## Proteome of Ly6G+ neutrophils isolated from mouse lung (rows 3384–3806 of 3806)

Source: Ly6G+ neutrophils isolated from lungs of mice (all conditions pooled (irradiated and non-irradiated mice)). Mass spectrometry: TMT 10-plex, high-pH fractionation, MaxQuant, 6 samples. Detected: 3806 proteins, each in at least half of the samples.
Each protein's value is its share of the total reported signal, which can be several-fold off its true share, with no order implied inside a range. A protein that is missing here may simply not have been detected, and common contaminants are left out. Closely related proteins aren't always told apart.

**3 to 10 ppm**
1810009A15Rik (Uncharacterized protein C11orf98 homolog); 2310022A10Rik (Uncharacterized protein C19orf47 homolog); 9930111J21Rik2 (RIKEN cDNA 9930111J21 gene 2); Abhd5 (1-acylglycerol-3-phosphate O-acyltransferase ABHD5); Abraxas2 (BRISC complex subunit Abraxas 2); Adgrl4 (Adhesion G protein-coupled receptor L4); Agap2 (Arf-GAP with GTPase, ANK repeat and PH domain-containing protein 2); Agrn (Agrin); Ahcyl2 (Putative adenosylhomocysteinase 3); Aifm2 (Ferroptosis suppressor protein 1); Akap10 (A-kinase anchor protein 10, mitochondrial); Akr1c13 (Aldo-keto reductase family 1 member C13); Alpl (Alkaline phosphatase, tissue-nonspecific isozyme); Anapc5 (Anaphase-promoting complex subunit 5); Ankle2 (Ankyrin repeat and LEM domain-containing protein 2); App (Amyloid-beta precursor protein); Aqr (RNA helicase aquarius); Araf (Serine/threonine-protein kinase A-Raf); Arfgap3 (ADP-ribosylation factor GTPase-activating protein 3); Arfrp1 (ADP-ribosylation factor-related protein 1); Arhgef18 (Rho guanine nucleotide exchange factor 18); Armc6 (Armadillo repeat-containing protein 6); Atg9a (Autophagy-related protein 9A); Atp13a1 (Endoplasmic reticulum transmembrane helix translocase); Atp7a (Copper-transporting ATPase 1); Babam1 (BRISC and BRCA1-A complex member 1); Becn1 (Beclin-1); Bin1 (Myc box-dependent-interacting protein 1).
Bmpr2 (Bone morphogenetic protein receptor type-2); Borcs5 (BLOC-1-related complex subunit 5); Bptf (Bromodomain PHD finger transcription factor splice variant); Brcc3 (Lys-63-specific deubiquitinase BRCC36); Brd2 (Bromodomain-containing protein 2); Brd7 (Bromodomain-containing protein 7); Casc3 (Protein CASC3); Ccl6 (C-C motif chemokine 6); Ccny/Ccnyl1 (Cyclin-Y); Ccs (Copper chaperone for superoxide dismutase); Cd22 (B-cell receptor CD22); Cd2bp2 (CD2 antigen cytoplasmic tail-binding protein 2); Cd37 (Leukocyte antigen CD37); Cdyl (Chromodomain Y-like protein); Cep170 (Centrosomal protein of 170 kDa); Cep250 (Centrosome-associated protein CEP250); Chchd4 (Mitochondrial intermembrane space import and assembly protein 40); Chit1 (Chitotriosidase-1); Chm (Rab proteins geranylgeranyltransferase component A 1); Ciao1 (Probable cytosolic iron-sulfur protein assembly protein CIAO1); Clp1 (Polyribonucleotide 5'-hydroxyl-kinase Clp1); Clpp (ATP-dependent Clp protease proteolytic subunit, mitochondrial); Cmah (Cytidine monophosphate-N-acetylneuraminic acid hydroxylase); Cnot7 (CCR4-NOT transcription complex subunit 7); Cog4 (Conserved oligomeric Golgi complex subunit 4); Commd6 (COMM domain-containing protein 6); Comt (Catechol O-methyltransferase); Cop1 (E3 ubiquitin-protein ligase COP1).
Cpsf2 (Cleavage and polyadenylation specificity factor subunit 2); Cryz (Quinone oxidoreductase); Cryzl2 (Quinone oxidoreductase-like protein 2); Csad/Gadl1 (Cysteine sulfinic acid decarboxylase); Cstf2t (Cleavage stimulation factor subunit 2 tau variant); Cstf3 (Cleavage stimulation factor subunit 3); Ctage5 (cTAGE family member 5); Daglb (Diacylglycerol lipase-beta); Dbr1 (Lariat debranching enzyme); Dcakd (Dephospho-CoA kinase domain-containing protein); Dcxr (L-xylulose reductase); Dda1 (DET1- and DDB1-associated protein 1); Ddrgk1 (DDRGK domain-containing protein 1); Ddx47 (Probable ATP-dependent RNA helicase DDX47); Dennd10 (DENN domain-containing protein 10); Dnph1 (5-hydroxymethyl-dUMP N-hydrolase); Dock1 (Dedicator of cytokinesis protein 1); Drap1 (Dr1-associated corepressor); Dut (Deoxyuridine 5'-triphosphate nucleotidohydrolase); Dynlt1 (Dynein light chain Tctex-type 1); Dysf (Dysferlin); Efr3a (Protein EFR3 homolog A); Eif1/Eif1b (Eukaryotic translation initiation factor 1); Ep300 (Histone acetyltransferase p300); Ep400 (E1A-binding protein p400); Erlec1 (Endoplasmic reticulum lectin 1); Exosc7 (Exosome complex exonuclease RRP42); Fam98a (Protein FAM98A).
Fcsk (L-fucose kinase); Flad1 (FAD synthase); Fli1 (Friend leukemia integration 1 transcription factor); Flnc (Filamin-C); Fnbp4 (Formin-binding protein 4); Fxr2 (RNA-binding protein FXR2); Galm (Galactose mutarotase); Galnt2 (Polypeptide N-acetylgalactosaminyltransferase 2); Gba2 (Non-lysosomal glucosylceramidase); Gcc1 (GRIP and coiled-coil domain-containing protein 1); Gdpgp1 (GDP-D-glucose phosphorylase 1); Gigyf1 (GRB10-interacting GYF protein 1); Gigyf2 (GRB10-interacting GYF protein 2); Gnl2 (Nucleolar GTP-binding protein 2); Golga7 (Golgin subfamily A member 7); Gpatch8 (G patch domain-containing protein 8); Gpcpd1 (Glycerophosphocholine phosphodiesterase GPCPD1); Gprc5a (Retinoic acid-induced protein 3); Gtf2b (Transcription initiation factor IIB); Gtf3c1 (General transcription factor 3C polypeptide 1); Hacd2 (Very-long-chain (3R)-3-hydroxyacyl-CoA dehydratase 2); Hectd1 (E3 ubiquitin-protein ligase HECTD1); Hectd3 (E3 ubiquitin-protein ligase HECTD3); Helb (DNA helicase B); Htatsf1 (17S U2 SnRNP complex component HTATSF1); Ighm (Immunoglobulin heavy constant mu); Ints11 (Integrator complex subunit 11); Ints7 (Integrator complex subunit 7).
Itpkb (Kinase); Kat8 (Histone acetyltransferase KAT8); Kcmf1 (E3 ubiquitin-protein ligase KCMF1); Klhdc4 (Kelch domain-containing protein 4); Klra2 (Killer cell lectin-like receptor 2); Lactb (Serine beta-lactamase-like protein LACTB, mitochondrial); Lamtor1 (Ragulator complex protein LAMTOR1); Larp4b (La-related protein 4B); Lgals3bp (Galectin-3-binding protein); Lipe (Hormone-sensitive lipase); Lpp (Lipoma-preferred partner homolog); Lrrc57 (Leucine-rich repeat-containing protein 57); Luc7l (Putative RNA-binding protein Luc7-like 1); Lyar (Cell growth-regulating nucleolar protein); Lztfl1 (Leucine zipper transcription factor-like protein 1); Mark2 (Serine/threonine-protein kinase MARK2); Mavs (Mitochondrial antiviral-signaling protein); Maz (Myc-associated zinc finger protein); Med22 (Mediator of RNA polymerase II transcription subunit 22); Mfap1b/Mfap1a (Microfibrillar-associated protein 1B); Mien1 (Migration and invasion enhancer 1); Mms19 (MMS19 nucleotide excision repair protein homolog); Mrgbp (MRG/MORF4L-binding protein); Msl1 (Male-specific lethal 1 homolog); Mtmr1 (Phosphatidylinositol-3-phosphate phosphatase MTMR1); Mvd (Diphosphomevalonate decarboxylase); Myh8 (Myosin, heavy polypeptide 8, skeletal muscle, perinatal); Ndufb9 (NADH dehydrogenase [ubiquinone] 1 beta subcomplex subunit 9).
Nelfa (Negative elongation factor A); Nfix (Nuclear factor 1 X-type); Nfrkb (Nuclear factor related to kappa-B-binding protein); Nop2 (28S rRNA (cytosine-C(5))-methyltransferase); Nosip (Nitric oxide synthase-interacting protein); Nup188 (Nucleoporin NUP188); Optn (Optineurin); Osbpl2 (Oxysterol-binding protein-related protein 2); Pak1 (Serine/threonine-protein kinase PAK 1); Paxx (Protein PAXX); Pcif1 (mRNA (2'-O-methyladenosine-N(6)-)-methyltransferase); Pclo (Protein piccolo); Pdcl3 (Phosducin-like protein 3); Pelp1 (Proline-, glutamic acid- and leucine-rich protein 1); Pgm2l1 (Glucose 1,6-bisphosphate synthase); Pip4k2b (Phosphatidylinositol 5-phosphate 4-kinase type-2 beta); Plaur (Urokinase plasminogen activator surface receptor); Pnisr (Arginine/serine-rich protein PNISR); Pold1 (DNA polymerase delta catalytic subunit); Poldip2 (Polymerase delta-interacting protein 2); Polr2l (DNA-directed RNA polymerases I, II, and III subunit RPABC5); Ppp1r10 (Serine/threonine-protein phosphatase 1 regulatory subunit 10); Ppp2r2d (Serine/threonine-protein phosphatase 2A 55 kDa regulatory subunit B delta isoform); Ppp2r5c (Serine/threonine-protein phosphatase 2A 56 kDa regulatory subunit gamma isoform); Pqbp1 (Polyglutamine-binding protein 1); Prim2 (DNA primase large subunit); Prmt9 (Protein arginine N-methyltransferase 9); Prr14 (Proline-rich protein 14).
Prrc1 (Protein PRRC1); Ptpn9 (Tyrosine-protein phosphatase non-receptor type 9); Pum2 (Pumilio homolog 2); Pzp (Pregnancy zone protein); Q8K039 (Uncharacterized protein KIAA1143 homolog); Rab43 (Ras-related protein Rab-43); Rab9a (Ras-related protein Rab-9A); Ralbp1 (RalA-binding protein 1); Rasa2 (Ras GTPase-activating protein 2); Rbbp5 (Retinoblastoma-binding protein 5); Rbm6 (RNA binding motif protein 6); Rbpj (Recombining binding protein suppressor of hairless); Rchy1 (RING finger and CHY zinc finger domain-containing protein 1); Rfc5 (Replication factor C subunit 5); Rmnd5a (E3 ubiquitin-protein ligase RMND5A); Rnf113a2 (Ring finger protein 113A2); Rnf20 (E3 ubiquitin-protein ligase BRE1A); Rnps1 (RNA-binding protein with serine-rich domain 1); Rprd2 (Regulation of nuclear pre-mRNA domain-containing protein 2); Rrp1b (Ribosomal RNA processing protein 1 homolog B); Runx1 (Runt-related transcription factor 1); Safb2 (Scaffold attachment factor B2); Sap30 (Histone deacetylase complex subunit SAP30); Sap30l (Histone deacetylase complex subunit SAP30L); Sbno1 (Protein strawberry notch homolog 1); Scaf11 (SR-related CTD-associated factor 11); Sec13 (Protein SEC13 homolog); Sema4a (Semaphorin-4A).
Serpina3k (Serine protease inhibitor A3K); Setd7 (Histone-lysine N-methyltransferase SETD7); Sgpp1 (Sphingosine-1-phosphate phosphatase 1); Sike1 (Suppressor of IKBKE 1); Sirt7 (NAD-dependent protein deacetylase sirtuin-7); Slc12a9 (Solute carrier family 12 member 9); Slc1a5 (Neutral amino acid transporter B(0)); Slc39a11 (Zinc transporter ZIP11); Smad4 (Mothers against decapentaplegic homolog 4); Smc5 (Structural maintenance of chromosomes protein 5); Snx17 (Sorting nexin-17); Sp140 (Sp140 nuclear body protein); Sp140l2 (C130026I21Rik protein); Spag7 (Sperm-associated antigen 7); Specc1l (Cytospin-A); Srp19 (Signal recognition particle 19 kDa protein); Ssu72 (RNA polymerase II subunit A C-terminal domain phosphatase SSU72); Stap1 (Signal-transducing adaptor protein 1); Stim2 (Stromal interaction molecule 2); Tbc1d17 (TBC1 domain family member 17); Tbc1d22a (TBC1 domain family member 22A); Tbce (Tubulin-specific chaperone E); Tbxas1 (Thromboxane-A synthase); Tia1 (Cytotoxic granule associated RNA binding protein TIA1); Tmem38b (Trimeric intracellular cation channel type B); Tomm40 (Mitochondrial import receptor subunit TOM40 homolog); Tp53bp1 (TP53-binding protein 1); Tprg1l (Tumor protein p63-regulated gene 1-like protein).
Tra2a (Transformer-2 protein homolog alpha); Trappc14 (Trafficking protein particle complex subunit 14); Trim30a (Tripartite motif-containing protein 30A); Trim33 (E3 ubiquitin-protein ligase TRIM33); Trim56 (E3 ubiquitin-protein ligase TRIM56); Ttyh3 (Protein tweety homolog 3); Ube2j1 (Ubiquitin-conjugating enzyme E2 J1); Ubfd1 (Ubiquitin domain-containing protein UBFD1); Ubp1 (Upstream-binding protein 1); Uck1 (Uridine-cytidine kinase 1); Unc45a (Protein unc-45 homolog A); Vezf1 (Vascular endothelial zinc finger 1); Vti1a (Vesicle transport through interaction with t-SNAREs homolog 1A); Wdr7 (WD repeat-containing protein 7); Wdr77 (Methylosome protein WDR77); Xab2 (Pre-mRNA-splicing factor SYF1); Yipf5 (Protein YIPF5); Ypel5 (Protein yippee-like 5); Ythdc2 (3'-5' RNA helicase YTHDC2); Zc3h13 (Zinc finger CCCH domain-containing protein 13); Zc3h15 (Zinc finger CCCH domain-containing protein 15); Zmynd8 (Zinc finger, MYND-type containing 8); Znf740 (Zinc finger protein 740); Znfx1 (NFX1-type zinc finger-containing protein 1).

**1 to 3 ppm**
Aacs (Acetoacetyl-CoA synthetase); Aagab (Alpha- and gamma-adaptin-binding protein p34); Abcc1 (Multidrug resistance-associated protein 1); Acbd5 (Acyl-CoA-binding domain-containing protein 5); Adnp (Activity-dependent neuroprotector homeobox protein); Aftph (Aftiphilin); Akna (Microtubule organization protein AKNA); Anapc1 (Anaphase-promoting complex subunit 1); Ankrd27 (Ankyrin repeat domain-containing protein 27); Ap1s1 (AP-1 complex subunit sigma-1A); Armc10 (Armadillo repeat-containing protein 10); Avl9 (Late secretory pathway protein AVL9 homolog); Bach1 (Transcription regulator protein BACH1); Bfsp2 (Phakinin); Bltp3b (Bridge-like lipid transfer protein family member 3B).
Bsdc1 (BSD domain-containing protein 1); Casq1 (Calsequestrin-1); Cc2d1a (Coiled-coil and C2 domain-containing protein 1A); Ccdc50 (Coiled-coil domain-containing protein 50); Ccdc91 (Coiled-coil domain-containing protein 91); Ccpg1 (Cell cycle progression protein 1); Cd300lf (CMRF35-like molecule 1); Cd82 (CD82 antigen); Cds2 (Phosphatidate cytidylyltransferase 2); Cggbp1 (CGG triplet repeat-binding protein 1); Chek2 (Serine/threonine-protein kinase Chk2); Churc1 (Protein Churchill); Cnot11 (CCR4-NOT transcription complex subunit 11); Col6a3 (Collagen, type VI, alpha 3); Crtc3 (CREB-regulated transcription coactivator 3).
Csnk2b (Casein kinase II subunit beta); Csrp2 (Cysteine and glycine-rich protein 2); Ctc1 (CST complex subunit CTC1); Ctdspl2 (CTD small phosphatase-like protein 2); Dctn6 (Dynactin subunit 6); Dctpp1 (dCTP pyrophosphatase 1); Dennd1b (DENN domain-containing protein 1B); Dennd5a (DENN domain-containing protein 5A); Dis3l2 (DIS3-like exonuclease 2); Dmxl2 (DmX-like protein 2); Dock4 (Dedicator of cytokinesis protein 4); Dpf2 (Zinc finger protein ubi-d4); Dus3l (tRNA-dihydrouridine(47) synthase [NAD(P)(+)]-like); Dyrk1a/Dyrk1b (Dual specificity tyrosine-phosphorylation-regulated kinase 1A); Eif2ak2 (Interferon-induced, double-stranded RNA-activated protein kinase).
Epn2 (Epsin-2); Fhip1b (FHF complex subunit HOOK-interacting protein 1B); Gcc2 (GRIP and coiled-coil domain-containing protein 2); Gcdh (Glutaryl-CoA dehydrogenase, mitochondrial); Gga3 (ADP-ribosylation factor-binding protein GGA3); Gk (Glycerol kinase); Gmpr (GMP reductase 1); Gne (Bifunctional UDP-N-acetylglucosamine 2-epimerase/N-acetylmannosamine kinase); Golim4 (Golgi integral membrane protein 4); Gp1bb (Platelet glycoprotein Ib beta chain); Haao (3-hydroxyanthranilate 3,4-dioxygenase); Hdac2 (Histone deacetylase 2); Iah1 (Isoamyl acetate-hydrolyzing esterase 1 homolog); Igsf6 (Immunoglobulin superfamily member 6); Ing4 (Inhibitor of growth protein 4).
Ksr1 (Kinase suppressor of Ras 1); L1cam (Neural cell adhesion molecule L1); Lclat1 (Lysocardiolipin acyltransferase 1); Map2k6 (Dual specificity mitogen-activated protein kinase kinase 6); Mcl1 (Induced myeloid leukemia cell differentiation protein Mcl-1 homolog); Mcrip1 (Mapk-regulated corepressor-interacting protein 1); Med20 (Mediator of RNA polymerase II transcription subunit 20); Mepce (7SK snRNA methylphosphate capping enzyme); Mindy2 (Ubiquitin carboxyl-terminal hydrolase MINDY-2); mKIAA0930 (Uncharacterized protein KIAA0930 homolog); Nat9 (Alpha/beta-tubulin-N-acetyltransferase 9); Nbas (Neuroblastoma amplified sequence); Ncoa6 (Nuclear receptor coactivator 6); Ndufb10 (NADH dehydrogenase [ubiquinone] 1 beta subcomplex subunit 10); Neb (Nebulin).
Neu1 (Sialidase-1); Nfu1 (NFU1 iron-sulfur cluster scaffold homolog, mitochondrial); Nin (Ninein); Nudt2 (Bis(5'-nucleosyl)-tetraphosphatase [asymmetrical]); Nufip2 (FMR1-interacting protein NUFIP2); Oas1a/Oas1d/Oas1c (2'-5'-oligoadenylate synthase 1A); Orai2 (Protein orai-2); Orc3 (Origin recognition complex subunit 3); Os9 (Protein OS-9); Osbpl7 (Oxysterol-binding protein); P4ha1 (Prolyl 4-hydroxylase subunit alpha-1); Pank2 (Pantothenate kinase 2, mitochondrial); Paox (Peroxisomal N(1)-acetyl-spermine/spermidine oxidase); Papss1 (Bifunctional 3'-phosphoadenosine 5'-phosphosulfate synthase 1); Parvb (Beta-parvin).
Pcf11 (Pre-mRNA cleavage complex 2 protein Pcf11); Pcnt (Pericentrin); Pdpr (Pyruvate dehydrogenase phosphatase regulatory subunit, mitochondrial); Pelo (Protein pelota homolog); Phactr4 (Phosphatase and actin regulator 4); Phf20l1 (PHD finger protein 20-like protein 1); Pik3cb (Phosphatidylinositol 4,5-bisphosphate 3-kinase catalytic subunit beta isoform); Pik3r4 (Phosphoinositide 3-kinase regulatory subunit 4); Plau (Urokinase-type plasminogen activator); Polr2i (DNA-directed RNA polymerase II subunit RPB9); Ppp2r1b (Serine/threonine-protein phosphatase 2A 65 kDa regulatory subunit A beta isoform); Prkra (Interferon-inducible double-stranded RNA-dependent protein kinase activator A); Prr12 (Proline-rich protein 12); Prrc2a (Protein PRRC2A); Pum3 (Pumilio homolog 3).
Rad50 (DNA repair protein RAD50); Ranbp10 (Ran-binding protein 10); Rbm5 (RNA-binding protein 5); Rfc3 (Replication factor C subunit 3); Rftn1 (Raftlin); Rngtt (mRNA-capping enzyme); Rptor (Regulatory-associated protein of mTOR); Rtf1 (RNA polymerase-associated protein RTF1 homolog); Sdf4 (45 kDa calcium-binding protein); Shank3 (SH3 and multiple ankyrin repeat domains protein 3); Siglec1 (Sialoadhesin); Smarcd1 (SWI/SNF-related matrix-associated actin-dependent regulator of chromatin subfamily D member 1); Snx15 (Sorting nexin-15); Sos1/Sos2 (Son of sevenless homolog 1); Spen (Msx2-interacting protein).
Srek1 (Splicing regulatory glutamine/lysine-rich protein 1); Synpo2 (Synaptopodin-2); Taf10 (Transcription initiation factor TFIID subunit 10); Taf12 (Transcription initiation factor TFIID subunit 12); Taf6 (Transcription initiation factor TFIID subunit 6); Tbc1d10a (TBC1 domain family member 10A); Tbc1d2b (TBC1 domain family member 2B); Tbck (TBC domain-containing protein kinase-like protein); Tfeb (Transcription factor EB); Tha1 (Threonine aldolase 1); Tm7sf3 (Transmembrane 7 superfamily member 3); Tmem120a (Transmembrane protein 120A); Tmem63a (Mechanosensitive cation channel TMEM63A); Tmem71 (Transmembrane protein 71); Tmem9b/Tmem9 (Transmembrane protein 9B).
Tmf1 (TATA element modulatory factor); Tomm22 (Mitochondrial import receptor subunit TOM22 homolog); Top3b (DNA topoisomerase 3-beta-1); Tradd (Tumor necrosis factor receptor type 1-associated DEATH domain protein); Trafd1 (TRAF-type zinc finger domain-containing protein 1); Trmt6 (tRNA (adenine(58)-N(1))-methyltransferase non-catalytic subunit TRM6); Ttc1 (Tetratricopeptide repeat protein 1); Tubb6 (Tubulin beta-6 chain); Ubr5 (E3 ubiquitin-protein ligase UBR5); Ubxn4 (UBX domain-containing protein 4); Uqcrh (Cytochrome b-c1 complex subunit 6, mitochondrial); Usf2 (Upstream stimulatory factor 2); Usp3 (Ubiquitin carboxyl-terminal hydrolase 3); Vps16 (Vacuolar protein sorting-associated protein 16 homolog); Wdr18 (WD repeat-containing protein 18).
Wdr70 (WD repeat-containing protein 70); Xrcc6 (X-ray repair cross-complementing protein 6); Xylt1 (Xylosyltransferase 1); Zbtb11 (Zinc finger and BTB domain-containing protein 11); Zfp384 (Zinc finger protein 384); Zfr (Zinc finger RNA-binding protein).

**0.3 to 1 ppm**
Ankzf1 (tRNA endonuclease ANKZF1); Edc3 (Enhancer of mRNA-decapping protein 3); Endod1 (Endonuclease domain-containing 1 protein); Ercc6l (DNA excision repair protein ERCC-6-like); Larp1 (La-related protein 1); Lig3 (DNA ligase 3); Milr1 (Allergin-1); Mmtag2 (Multiple myeloma tumor-associated protein 2 homolog); Nelfb (Negative elongation factor B); Nxn (Nucleoredoxin); Plekhg3 (Pleckstrin homology domain-containing family G member 3); Prune1 (Exopolyphosphatase PRUNE1); Rapgef1 (CRK SH3-binding GNRP); Slc9a1 (Sodium/hydrogen exchanger 1); Sparcl1 (SPARC-like protein 1); Traf3ip3 (TRAF3-interacting JNK-activating modulator); Vma22 (Vacuolar ATPase assembly protein VMA22); Wdr43 (WD repeat-containing protein 43).

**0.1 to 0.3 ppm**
Rfx1 (MHC class II regulatory factor RFX1).